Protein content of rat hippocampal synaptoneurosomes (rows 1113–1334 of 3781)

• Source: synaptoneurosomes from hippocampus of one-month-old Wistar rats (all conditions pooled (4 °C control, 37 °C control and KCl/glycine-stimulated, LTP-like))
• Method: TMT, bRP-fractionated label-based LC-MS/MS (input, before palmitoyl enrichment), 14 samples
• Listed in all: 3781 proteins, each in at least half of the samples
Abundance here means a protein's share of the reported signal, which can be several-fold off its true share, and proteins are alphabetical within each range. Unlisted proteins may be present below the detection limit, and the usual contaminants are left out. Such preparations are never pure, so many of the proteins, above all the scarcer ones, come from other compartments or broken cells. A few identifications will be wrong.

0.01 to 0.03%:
• Abcd3 ATP-binding cassette sub-family D member 3 — known location: peroxisome
• Abhd6 Monoacylglycerol lipase ABHD6 — known location: late endosome membrane and lysosome
• Acaa1a/Acaa1b 3-ketoacyl-CoA thiolase A, peroxisomal — known location: peroxisome
• Acaa2 3-ketoacyl-CoA thiolase, mitochondrial — known location: mitochondrion
• Acaca Acetyl-CoA carboxylase 1 — known location: cytoplasm and cytosol
• Acp1 Low molecular weight phosphotyrosine protein phosphatase — known location: cytoplasm
• Acsl1 Long-chain-fatty-acid--CoA ligase 1 — known location: mitochondrion and peroxisome
• Acy1a/Acy1b Aminoacylase-1A — known location: cytoplasm
• Agap3 ArfGAP with GTPase domain, ankyrin repeat and PH domain 3
• Ak5 Adenylate kinase isoenzyme 5
• Akap12 A-kinase anchor protein 12 — known location: cytoplasm and cytoskeleton
• Akr1b1 Aldo-keto reductase family 1 member B1 — known location: cytoplasm
• Akr1b10 aldose reductase
• Akt3 RAC-gamma serine/threonine-protein kinase — known location: nucleus and cytoplasm
• Aldh18a1
• Aldh3a2 Aldehyde dehydrogenase family 3 member A2 — known location: microsome membrane and endoplasmic reticulum
• Aldh4a1 Delta-1-pyrroline-5-carboxylate dehydrogenase, mitochondrial — known location: mitochondrion
• Anxa11 Annexin
• Anxa7 Annexin
• Ap3m2 AP-3 complex subunit mu-2 — known location: Golgi and cytoplasmic vesicle membrane
• App Amyloid-beta precursor protein — known location: cell membrane and membrane
• Aprt Adenine phosphoribosyltransferase — known location: cytoplasm
• Arhgap35 Rho GTPase-activating protein 35 — known location: cytoplasm and cytoskeleton
• Arhgap44 Rho GTPase-activating protein 44 — known location: cell projection and dendritic spine
• Armc10 Armadillo repeat-containing protein 10 — known location: endoplasmic reticulum and mitochondrion
• Arpc5l Actin-related protein 2/3 complex subunit 5-like protein — known location: cytoplasm and cytoskeleton
• Aspscr1 ASPSCR1 tether for SLC2A4, UBX domain containing
• Atcay Caytaxin — known location: cell projection and axon
• Atp2c1 Calcium-transporting ATPase type 2C member 1 — known location: Golgi
• Atp5f1d ATP synthase F(1) complex subunit delta, mitochondrial — known location: mitochondrion
• Atp5f1e ATP synthase F(1) complex subunit epsilon, mitochondrial — known location: mitochondrion
• Atp5me ATP synthase F(0) complex subunit e, mitochondrial — known location: mitochondrion
• Atp5mf ATP synthase F(0) complex subunit f, mitochondrial — known location: mitochondrion
• Atp5mg ATP synthase F(0) complex subunit g, mitochondrial — known location: mitochondrion
• Atp5mk ATP synthase F(0) complex subunit k, mitochondrial — known location: mitochondrion
• Atp6v1f V-type proton ATPase subunit F — known location: cytoplasmic vesicle and secretory vesicle
• Atxn10 Ataxin-10 — known location: cytoplasm and perinuclear region
• Bcat1 Branched-chain-amino-acid aminotransferase, cytosolic — known location: cytoplasm
• Bphl Biphenyl hydrolase-like (Serine hydrolase)
• Camk1d calcium/calmodulin-dependent protein kinase
• Camk4 Calcium/calmodulin-dependent protein kinase type IV — known location: cytoplasm and nucleus
• Camkk2 Calcium/calmodulin-dependent protein kinase kinase 2 — known location: nucleus and cytoplasm
• Capns1 Calpain small subunit 1 — known location: cytoplasm and cell membrane
• Cbr1 Carbonyl reductase [NADPH] 1 — known location: cytoplasm
• Cd9 CD9 antigen — known location: cell membrane and membrane
• Cdh10 Cadherin 10
• Cep170b Centrosomal protein 170B
• Chp1 Calcineurin B homologous protein 1 — known location: nucleus and cytoplasm
• Cisd3 CDGSH iron sulfur domain 3
• Clpp ATP-dependent Clp protease proteolytic subunit
• Cops2 COP9 signalosome complex subunit 2 — known location: cytoplasm and nucleus
• Cops3 COP9 signalosome complex subunit 3 — known location: cytoplasm and nucleus
• Csnk2a2 Casein kinase II subunit alpha
• Cstb Cystatin-B — known location: cytoplasm
• Ctnnd1 Catenin delta 1
• Cul1 Cullin-1
• Dars1 Aspartate--tRNA ligase, cytoplasmic — known location: cytoplasm
• Dbt Dihydrolipoamide acetyltransferase component of pyruvate dehydrogenase complex
• Dctn3 Dynactin 3-like 1
• Ddb1 DNA damage-binding protein 1 — known location: cytoplasm and nucleus
• Ddx1 ATP-dependent RNA helicase DDX1 — known location: nucleus and cytoplasm
• Dhrs7 Dehydrogenase/reductase 7
• Dock9 Dedicator of cytokinesis 9
• Dpp10 Inactive dipeptidyl peptidase 10 — known location: cell membrane
• Dync1i1 Cytoplasmic dynein 1 intermediate chain 1 — known location: cytoplasm and chromosome
• Efr3b
• Eif2s3 Eukaryotic translation initiation factor 2 subunit 3, X-linked — known location: cytoplasm and cytosol
• Eif4b Eukaryotic translation initiation factor 4B
• Eif4h Eukaryotic translation initiation factor 4H — known location: cytoplasm and perinuclear region
• Enpp6 Glycerophosphocholine cholinephosphodiesterase ENPP6 — known location: cell membrane
• Ergic1 Endoplasmic reticulum-Golgi intermediate compartment protein
• Exoc5 Exocyst complex component 5 — known location: cytoplasm and midbody
• Exoc7 Exocyst complex component 7 — known location: cytoplasm and cytosol
• Faf2 FAS-associated factor 2 — known location: cytoplasm and lipid droplet
• Fech Ferrochelatase
• Fkbp4 Peptidyl-prolyl cis-trans isomerase FKBP4 — known location: cytoplasm and cytosol
• Fnbp1 Formin-binding protein 1 — known location: cytoplasm and cell cortex
• Gabra2 Gamma-aminobutyric acid receptor subunit alpha-2 — known location: postsynaptic cell membrane and cell membrane
• Gad1 Glutamate decarboxylase 1
• Gas7 Growth arrest-specific protein 7 — known location: cytoplasm
• Gga3 ADP-ribosylation factor-binding protein GGA3 — known location: Golgi and endosome membrane
• Gipc1 PDZ domain-containing protein GIPC1 — known location: cytoplasm and membrane
• GLTP Glycolipid transfer protein — known location: cytoplasm
• Gmppb
• Gna13 Guanine nucleotide-binding protein subunit alpha-13 — known location: membrane and melanosome
• Gng12 Guanine nucleotide-binding protein subunit gamma
• Gnl1 Guanine nucleotide-binding protein-like 1
• Gpm6b Glycoprotein m6b
• Grpel1 GrpE protein homolog 1, mitochondrial — known location: mitochondrion
• Gspt1 G1 to S phase transition 1
• Gsta3/Gsta1/Gsta5/… Glutathione S-transferase alpha-3 — known location: cytoplasm
• H2afy2 Core histone macro-H2A
• H3-3b Histone H3.3 — known location: nucleus and chromosome
• Hars1 Histidine--tRNA ligase, cytoplasmic
• Hbb-b1 Globin a1
• Hnrnph1 Heterogeneous nuclear ribonucleoprotein H — known location: nucleus and nucleoplasm
• Hnrnpm Heterogeneous nuclear ribonucleoprotein M — known location: nucleus
• Hnrnpr Heterogeneous nuclear ribonucleoprotein Q
• Hnrnpul2 Heterogeneous nuclear ribonucleoprotein U-like 2
• Hspa1b/Hspa1a Heat shock 70 kDa protein 1B — known location: cytoplasm and cytoskeleton
• Ilf3 Interleukin enhancer-binding factor 3 — known location: nucleus and nucleolus
• Isoc1 Isochorismatase domain-containing protein 1
• Itpa Inosine triphosphate pyrophosphatase — known location: cytoplasm
• Itpka Inositol-trisphosphate 3-kinase A — known location: cytoplasm and cytoskeleton
• Jup Junction plakoglobin — known location: cell junction and adherens junction
• Kyat3 Kynurenine--oxoglutarate transaminase 3
• Lancl1 Glutathione S-transferase LANCL1 — known location: cytoplasm and cell membrane
• Lrrc59 Leucine-rich repeat-containing protein 59 — known location: microsome membrane and endoplasmic reticulum
• Lypla2 Acyl-protein thioesterase 2 — known location: cytoplasm
• Lysmd1 LysM and putative peptidoglycan-binding domain-containing protein 1
• Map1s Microtubule-associated protein 1S — known location: nucleus and cytoplasm
• Mapk10 Mitogen-activated protein kinase 10 — known location: cytoplasm and membrane
• Mapk3 Mitogen-activated protein kinase 3 — known location: cytoplasm and nucleus
• Mat2a S-adenosylmethionine synthase isoform type-2
• Mccc1 Methylcrotonoyl-CoA carboxylase subunit alpha, mitochondrial — known location: mitochondrion
• Mgst3 Microsomal glutathione S-transferase 3
• Micu3 Calcium uptake protein 3, mitochondrial — known location: mitochondrion
• Mif Macrophage migration inhibitory factor — known location: secreted and cytoplasm
• Mlc1 Modulator of VRAC current 1
• Mrps35 Mitochondrial ribosomal protein S35
• Mtmr1 phosphatidylinositol-3,5-bisphosphate 3-phosphatase
• Mtpn Myotrophin — known location: cytoplasm and nucleus
• Myl12b/Rlc-a Myosin regulatory light chain 12B
• Myo1d Unconventional myosin-Id — known location: cytoplasm and perikaryon
• Nap1l1 Nucleosome assembly protein 1-like 1 — known location: nucleus and melanosome
• Naxd ATP-dependent (S)-NAD(P)H-hydrate dehydratase — known location: mitochondrion
• Ndrg4 Protein NDRG4 — known location: cytoplasm and cytosol
• Ndufa11 NADH dehydrogenase [ubiquinone] 1 alpha subcomplex subunit 11 — known location: mitochondrion
• Ndufb11 NADH dehydrogenase [ubiquinone] 1 beta subcomplex subunit 11, mitochondrial
• Ndufb3l1 NADH dehydrogenase [ubiquinone] 1 beta subcomplex subunit 3
• Ndufc2 NADH dehydrogenase [ubiquinone] 1 subunit C2
• Ndufv3 NADH:ubiquinone oxidoreductase subunit V3
• Nptxr Neuronal pentraxin receptor — known location: membrane
• Nutf2 Nuclear transport factor 2 — known location: cytoplasm and cytosol
• Olfm1 Noelin — known location: secreted and synapse
• Osbp Oxysterol-binding protein
• Pa2g4 Proliferation-associated protein 2G4 — known location: cytoplasm and nucleus
• Pam16 Presequence translocase associated motor 16
• Pccb
• Pcdh9 Protocadherin 9
• Pdk3
• Pdxp Chronophin — known location: cytoplasm and cytosol
• Pepd Xaa-Pro dipeptidase
• Pex5l PEX5-related protein — known location: cytoplasm and membrane
• Pgam5 Serine/threonine-protein phosphatase PGAM5, mitochondrial — known location: mitochondrion
• Phyhip Phytanoyl-CoA hydroxylase-interacting protein
• Pitpnm1 Membrane-associated phosphatidylinositol transfer protein 1 — known location: cytoplasm and Golgi
• Ppme1 Protein phosphatase methylesterase 1
• Ppp6c Serine/threonine-protein phosphatase 6 catalytic subunit — known location: mitochondrion and cytoplasm
• Prps1 Ribose-phosphate pyrophosphokinase 1
• Prrt3 Proline-rich transmembrane protein 3
• Psd PH and SEC7 domain-containing protein 1 — known location: cell membrane and cell projection
• Psma4 Proteasome subunit alpha type-4 — known location: cytoplasm and nucleus
• Psmb2 Proteasome subunit beta type-2 — known location: cytoplasm and nucleus
• Psmc6 26S proteasome regulatory subunit 10B
• Psmd11 26S proteasome non-ATPase regulatory subunit 11 — known location: nucleus and cytoplasm
• Psmd3
• Psmd6 26S proteasome non-ATPase regulatory subunit 6
• Ptk2b Protein-tyrosine kinase 2-beta — known location: cytoplasm and perinuclear region
• Pycr2 Pyrroline-5-carboxylate reductase 2 — known location: cytoplasm and mitochondrion
• Qki KH domain-containing RNA-binding protein QKI — known location: nucleus and cytoplasm
• Rab18 Ras-related protein Rab-18 — known location: endoplasmic reticulum and Golgi
• Rab3b Ras-related protein Rab-3B — known location: cell membrane and Golgi
• Rab4a Ras-related protein Rab-4A — known location: membrane and cytoplasm
• Rab5a Ras-related protein Rab-5A — known location: cell membrane and early endosome membrane
• Ranbp1 RAN binding protein 1
• Rap1gap Rap1 GTPase-activating protein
• Rap1gap2 RAP1 GTPase activating protein 2
• Rasa3 Ras GTPase-activating protein 3
• Rcn1 Reticulocalbin-1
• Rdh14 Retinol dehydrogenase 14
• Rexo2 Oligoribonuclease, mitochondrial — known location: mitochondrion and cytoplasm
• Rgs7bp Regulator of G-protein signaling 7-binding protein — known location: nucleus and cytoplasm
• Rida 2-iminobutanoate/2-iminopropanoate deaminase — known location: cytoplasm and nucleus
• Rnpep Aminopeptidase B — known location: secreted
• Rogdi Protein rogdi homolog — known location: nucleus and presynapse
• Rpl13 Large ribosomal subunit protein eL13 — known location: cytoplasm
• Rpl13a Large ribosomal subunit protein uL13 — known location: cytoplasm
• Rpl18 Large ribosomal subunit protein eL18 — known location: cytoplasm and cytosol
• Rpl23 Large ribosomal subunit protein uL14 — known location: cytoplasm
• Rpl6 Large ribosomal subunit protein eL6 — known location: cytoplasm and cytosol
• Rps16 Small ribosomal subunit protein uS9 — known location: cytoplasm and nucleus
• Rps18 Small ribosomal subunit protein uS13 — known location: cytoplasm
• Rps25 Small ribosomal subunit protein eS25 — known location: cytoplasm
• Rtcb RNA-splicing ligase RtcB homolog — known location: nucleus and cytoplasm
• Sez6l2 Seizure 6-like protein 2
• Sgta Small glutamine-rich tetratricopeptide repeat-containing protein alpha — known location: cytoplasm and nucleus
• Sh3glb1 Endophilin-B1 — known location: cytoplasm and Golgi
• Shank1 SH3 and multiple ankyrin repeat domains protein 1 — known location: cytoplasm and synapse
• Shank3 SH3 and multiple ankyrin repeat domains protein 3 — known location: cytoplasm and postsynaptic density
• Shisa6 Shisa family member 6
• Shmt2 Serine hydroxymethyltransferase
• Sipa1l1 Signal-induced proliferation-associated 1-like protein 1 — known location: cytoplasm and cytoskeleton
• Slc25a20 Mitochondrial carnitine/acylcarnitine carrier protein — known location: mitochondrion
• Slc2a13 Proton myo-inositol cotransporter — known location: cell membrane
• Slc32a1 Vesicular inhibitory amino acid transporter — known location: cytoplasmic vesicle and secretory vesicle
• Smpdl3b Acid sphingomyelinase-like phosphodiesterase
• Snx2 Sorting nexin-2
• Snx27 Sorting nexin-27 — known location: early endosome membrane and cytoplasm
• Snx6 Sorting nexin
• Srsf3 Serine/arginine-rich splicing factor 3
• Tecr Very-long-chain enoyl-CoA reductase — known location: endoplasmic reticulum
• Tenm2 Teneurin-2 — known location: cell membrane and presynaptic cell membrane
• Tenm4 Teneurin transmembrane protein 4
• Timm44 Mitochondrial import inner membrane translocase subunit TIM44 — known location: mitochondrion
• Tmed10 Transmembrane emp24 domain-containing protein 10 — known location: endoplasmic reticulum and Golgi
• Tmed9 Transmembrane emp24 domain-containing protein 9 — known location: endoplasmic reticulum and Golgi
• Tmx2 Thioredoxin-related transmembrane protein 2 — known location: endoplasmic reticulum and mitochondrion
• Tmx3 Protein disulfide-isomerase TMX3
• Tppp3 Tubulin polymerization-promoting protein family member 3 — known location: cytoplasm and cytoskeleton
• Tpr Nucleoprotein TPR — known location: nucleus and nuclear pore complex
• Tprg1l Tumor protein p63-regulated gene 1-like protein — known location: cytoplasmic vesicle and secretory vesicle
• Tra2b Transformer-2 protein homolog beta — known location: nucleus
• Trpv2 Transient receptor potential cation channel subfamily V member 2 — known location: cell membrane and cytoplasm
• Twf1 Twinfilin-1 — known location: cytoplasm and cytoskeleton
• Uba5 Ubiquitin-like modifier-activating enzyme 5 — known location: cytoplasm and nucleus
• Uchl3 Ubiquitin carboxyl-terminal hydrolase isozyme L3 — known location: cytoplasm
• Vat1l Vesicle amine transport 1-like
• Vps13c Vacuolar protein sorting 13 homolog C
• Vps29 Vacuolar protein sorting-associated protein 29 — known location: cytoplasm and membrane
• Wdr37 WD repeat-containing protein 37
• Zwint Outer kinetochore KNL1 complex subunit ZWINT — known location: nucleus and chromosome